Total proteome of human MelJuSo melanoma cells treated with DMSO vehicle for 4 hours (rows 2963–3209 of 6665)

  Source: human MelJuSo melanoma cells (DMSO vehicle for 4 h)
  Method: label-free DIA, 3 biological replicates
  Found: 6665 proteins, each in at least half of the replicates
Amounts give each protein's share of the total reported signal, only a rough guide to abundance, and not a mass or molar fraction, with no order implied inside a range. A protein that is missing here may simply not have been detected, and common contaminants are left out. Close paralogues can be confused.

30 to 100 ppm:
symbol	name
AARS2	Alanine--tRNA ligase, mitochondrial
ABCD1	ATP-binding cassette sub-family D member 1
ACACB/ACACA	Acetyl-CoA carboxylase 2
ACOT13	Acyl-coenzyme A thioesterase 13
ADAM9	Disintegrin and metalloproteinase domain-containing protein 9
AFDN	Afadin
AFG2A	ATPase family gene 2 protein homolog A
AGK	Acylglycerol kinase, mitochondrial
AIFM2	Ferroptosis suppressor protein 1
AKAP8	A-kinase anchor protein 8
ANAPC1	Anaphase-promoting complex subunit 1
ANKRD28	Serine/threonine-protein phosphatase 6 regulatory ankyrin repeat subunit A
APLP2	Amyloid beta precursor like protein 2
APOO	MICOS complex subunit MIC26
ARFGEF2/ARFGEF1	Brefeldin A-inhibited guanine nucleotide-exchange protein 2
ARHGAP17	Rho GTPase-activating protein 17
ARHGEF7	Rho guanine nucleotide exchange factor 7
ARMCX3	Armadillo repeat-containing X-linked protein 3
ASPH	Aspartyl/asparaginyl beta-hydroxylase
ASPM	Abnormal spindle-like microcephaly-associated protein
ATG4B	Cysteine protease ATG4B
ATP13A3	Polyamine-transporting ATPase 13A3
ATP5MK	ATP synthase F(0) complex subunit k, mitochondrial
ATP6AP1	V-type proton ATPase subunit S1
ATP6V0A2	V-type proton ATPase 116 kDa subunit a 2
ATP6V1F	V-type proton ATPase subunit F
AUP1	Lipid droplet-regulating VLDL assembly factor AUP1
B4GALT5	Beta-1,4-galactosyltransferase 5
BMPR1A	Bone morphogenetic protein receptor type-1A
BRD2	Bromodomain-containing protein 2
BROX	BRO1 domain-containing protein BROX
CA13	Carbonic anhydrase 13
CADM1	Cell adhesion molecule 1
CDC40	Pre-mRNA-processing factor 17
CERS2	Ceramide synthase 2
CHAF1A	Chromatin assembly factor 1 subunit A
CHLSN	Protein cholesin
CHMP1B	Charged multivesicular body protein 1b
CHPF	Chondroitin sulfate synthase 2
CHRAC1	Chromatin accessibility complex protein 1
CHTF18	Chromosome transmission fidelity protein 18 homolog
CLK3	Dual specificity protein kinase CLK3
CLPTM1	Putative lipid scramblase CLPTM1
CNN2	Calponin-2
COA6	Cytochrome c oxidase assembly factor 6 homolog
COG8	Conserved oligomeric Golgi complex subunit 8
CSNK1G1/CSNK1G3	Casein kinase I isoform gamma-1
CSTF3	Cleavage stimulation factor subunit 3
CZIB	CXXC motif containing zinc binding protein
DCAF7	DDB1- and CUL4-associated factor 7
DCUN1D1	DCN1-like protein 1
DCUN1D4/DCUN1D5	DCN1-like protein 4
DDAH1	N(G),N(G)-dimethylarginine dimethylaminohydrolase 1
DDX10	Probable ATP-dependent RNA helicase DDX10
DDX51	ATP-dependent RNA helicase DDX51
DDX52	Probable ATP-dependent RNA helicase DDX52
DEGS1	Sphingolipid delta(4)-desaturase DES1
DENND10P1/DENND10	Putative DENN domain-containing protein 10 B
DHX29	ATP-dependent RNA helicase DHX29
DMD/UTRN	Dystrophin
DPF2	Zinc finger protein ubi-d4
DPH6	Diphthine--ammonia ligase
DST	Dystonin
DUSP4	Dual specificity protein phosphatase 4
EGLN1	Egl nine homolog 1
EIF2AK4	eIF-2-alpha kinase GCN2
ELOVL5	Very long chain fatty acid elongase 5
EPHA2	Ephrin type-A receptor 2
ERAL1	GTPase Era, mitochondrial
ERAP1	Endoplasmic reticulum aminopeptidase 1
ERI1	3'-5' exoribonuclease 1
ERLEC1	Endoplasmic reticulum lectin 1
ESF1	ESF1 homolog
ESPL1	Separin
EVI5	Ecotropic viral integration site 5 protein homolog
EXOC5	Exocyst complex component 5
FAM20B	Glycosaminoglycan xylosylkinase
FAM3C	Protein FAM3C
FAM83D	Protein FAM83D
FAM91A1	Protein FAM91A1
FANCD2	Fanconi anemia group D2 protein
FHIP2A	FHF complex subunit HOOK interacting protein 2A
FN1	Fibronectin
GABARAP/GABARAPL1	Gamma-aminobutyric acid receptor-associated protein
GADD45GIP1	Large ribosomal subunit protein mL64
GLA	Alpha-galactosidase A
GLRX5	Glutaredoxin-related protein 5, mitochondrial
GMDS	GDP-mannose 4,6 dehydratase
GMPR2	GMP reductase 2
GNL3L	Guanine nucleotide-binding protein-like 3-like protein
GNPDA2	Glucosamine-6-phosphate deaminase 2
GPAA1	GPI-anchor transamidase component GPAA1
GPD1L	Glycerol-3-phosphate dehydrogenase 1-like protein
GPR107	Protein GPR107
GPR143	G-protein coupled receptor 143
GSPT2	Eukaryotic peptide chain release factor GTP-binding subunit ERF3B
GTF2A1	Transcription initiation factor IIA subunit 1
GTF2H1	General transcription factor IIH subunit 1
GTF3C4	General transcription factor 3C polypeptide 4
GTPBP1	GTP-binding protein 1
HBS1L	HBS1-like protein
HEATR3	HEAT repeat-containing protein 3
HLTF	Helicase-like transcription factor
HPS5	BLOC-2 complex member HPS5
HS2ST1	Heparan sulfate 2-O-sulfotransferase 1
HTATIP2	Protein HTATIP2
HUS1	Checkpoint protein HUS1
ICAM1	Intercellular adhesion molecule 1
IFIT5	Interferon-induced protein with tetratricopeptide repeats 5
IL13RA2	Interleukin-13 receptor subunit alpha-2
INIP	SOSS complex subunit C
INTS2	Integrator complex subunit 2
INTS3	Integrator complex subunit 3
IPO11	Importin-11
KCT2	Keratinocyte-associated transmembrane protein 2
KCTD15	BTB/POZ domain-containing protein KCTD15
KDM2A	Lysine-specific demethylase 2A
KHDRBS3	KH domain-containing, RNA-binding, signal transduction-associated protein 3
KNL1	Outer kinetochore KNL1 complex subunit KNL1
LAMB1	Laminin subunit beta-1
LRPAP1	Alpha-2-macroglobulin receptor-associated protein
LSM14A	Protein LSM14 homolog A
MAP4K5	Mitogen-activated protein kinase kinase kinase kinase 5
METTL3	N(6)-adenosine-methyltransferase catalytic subunit METTL3
MON2	Protein MON2 homolog
MPG	DNA-3-methyladenine glycosylase
MPI	Mannose-6-phosphate isomerase
MRFAP1	MORF4 family-associated protein 1
MRPL43	Large ribosomal subunit protein mL43
MRPL58	Large ribosomal subunit protein mL62
MRPS25	Small ribosomal subunit protein mS25
MRPS28	Small ribosomal subunit protein bS1m
MSH3	DNA mismatch repair protein Msh3
MTG2	Mitochondrial ribosome-associated GTPase 2
NBN	Nibrin
NCBP3	Nuclear cap-binding protein subunit 3
NCEH1	Neutral cholesterol ester hydrolase 1
NDUFA11	NADH dehydrogenase [ubiquinone] 1 alpha subcomplex subunit 11
NIPSNAP1	Protein NipSnap homolog 1
NPTN	Neuroplastin
NT5C2	Cytosolic purine 5'-nucleotidase
OTUD7B	OTU domain-containing protein 7B
P3H3	Prolyl 3-hydroxylase 3
PDS5B	Sister chromatid cohesion protein PDS5 homolog B
PDXP	Chronophin
PFKL	ATP-dependent 6-phosphofructokinase, liver type
PHF14	PHD finger protein 14
PKN1	Serine/threonine-protein kinase N1
PKP4	Plakophilin-4
PLRG1	Pleiotropic regulator 1
POLA1	DNA polymerase alpha catalytic subunit
POLR1F	DNA-directed RNA polymerase I subunit RPA43
POMP	Proteasome maturation protein
PPM1B	Protein phosphatase 1B
PPP1R10	Serine/threonine-protein phosphatase 1 regulatory subunit 10
PPWD1	Peptidylprolyl isomerase domain and WD repeat-containing protein 1
PRAME	Melanoma antigen preferentially expressed in tumors
PREPL	Prolyl endopeptidase-like
PRKAG1	5'-AMP-activated protein kinase subunit gamma-1
PRKCD	Protein kinase C delta type
PRPF38B	Pre-mRNA-splicing factor 38B
PTP4A2	Protein tyrosine phosphatase type IVA 2
PUM1	Pumilio homolog 1
PUS7	Pseudouridylate synthase 7 homolog
PYCR1	Pyrroline-5-carboxylate reductase 1, mitochondrial
PYCR3	Pyrroline-5-carboxylate reductase 3
RAB38	Ras-related protein Rab-38
RAB3GAP1	Rab3 GTPase-activating protein catalytic subunit
RAB4A	Ras-related protein Rab-4A
RAB9A	Ras-related protein Rab-9A
RACGAP1	Rac GTPase-activating protein 1
RAI14	Ankycorbin
RBM22	Pre-mRNA-splicing factor RBM22
RBM34	RNA-binding protein 34
RBM5	RNA-binding protein 5
RCL1	RNA 3'-terminal phosphate cyclase-like protein
RENBP	N-acylglucosamine 2-epimerase
RHOB	Rho-related GTP-binding protein RhoB
RIMOC1	RAB7A-interacting MON1-CCZ1 complex subunit 1
RIN1	Ras and Rab interactor 1
RIOK2	Serine/threonine-protein kinase RIO2
RNF114	E3 ubiquitin-protein ligase RNF114
RNF149	E3 ubiquitin-protein ligase RNF149
RNF181	E3 ubiquitin-protein ligase RNF181
ROCK1	Rho-associated protein kinase 1
RP2	Protein XRP2
RPF1	Ribosome production factor 1
RRM2B	Ribonucleoside-diphosphate reductase subunit M2 B
RSF1	Remodeling and spacing factor 1
SACM1L	Phosphatidylinositol-3-phosphatase SAC1
SEC16A	Protein transport protein Sec16A
SH3BP4	SH3 domain-binding protein 4
SH3GLB1	Endophilin-B1
SIRT2	NAD-dependent protein deacetylase sirtuin-2
SKIC2	Superkiller complex protein 2
SMG1	Serine/threonine-protein kinase SMG1
SMG9	Nonsense-mediated mRNA decay factor SMG9
SMIM12	Small integral membrane protein 12
SMYD5	Protein-lysine N-trimethyltransferase SMYD5
SPC25	Kinetochore protein Spc25
SPG21	Maspardin
SS18	Protein SSXT
STX6	Syntaxin-6
SUDS3	Sin3 histone deacetylase corepressor complex component SDS3
TACC3	Transforming acidic coiled-coil-containing protein 3
TAF9	Transcription initiation factor TFIID subunit 9
TASOR	Protein TASOR
TAX1BP3	Tax1-binding protein 3
TCEAL4	Transcription elongation factor A protein-like 4
THAP11	THAP domain-containing protein 11
THOC5	THO complex subunit 5
TIMM10	Mitochondrial import inner membrane translocase subunit Tim10
TLE5	TLE family member 5
TMEM165	Putative divalent cation/proton antiporter TMEM165
TMTC3	Protein O-mannosyl-transferase TMTC3
TMX2	Thioredoxin-related transmembrane protein 2
TNKS1BP1	182 kDa tankyrase-1-binding protein
TOM1	Target of Myb1 membrane trafficking protein
TOP2B	DNA topoisomerase 2-beta
TOR1AIP2	Torsin-1A-interacting protein 2
TOX4	TOX high mobility group box family member 4
TRAPPC2L	Trafficking protein particle complex subunit 2-like protein
TRAPPC4	Trafficking protein particle complex subunit 4
TRIP11	Thyroid receptor-interacting protein 11
TRIR	Telomerase RNA component interacting RNase
TRMT5	tRNA (guanine(37)-N(1))-methyltransferase
TSEN15	tRNA-splicing endonuclease subunit Sen15
TTC12	Tetratricopeptide repeat protein 12
TTC9C	Tetratricopeptide repeat protein 9C
TTL	Tubulin--tyrosine ligase
UBE4B	Ubiquitin conjugation factor E4 B
UBR5	E3 ubiquitin-protein ligase UBR5
USP8	Ubiquitin carboxyl-terminal hydrolase 8
VPS11	Vacuolar protein sorting-associated protein 11 homolog
VPS13A	Intermembrane lipid transfer protein VPS13A
WASF2	Actin-binding protein WASF2
WASF3/WASF2	Actin-binding protein WASF3
WDR17	WD repeat-containing protein 17
WDR76	WD repeat-containing protein 76
WIPF2	WAS/WASL-interacting protein family member 2
WWC3	Protein WWC3
XPO6	Exportin-6
ZC3H13	Zinc finger CCCH domain-containing protein 13
ZMYND8	MYND-type zinc finger-containing chromatin reader ZMYND8
ZNF512	Zinc finger protein 512
ZNF638	Zinc finger protein 638
ZNHIT2	Zinc finger HIT domain-containing protein 2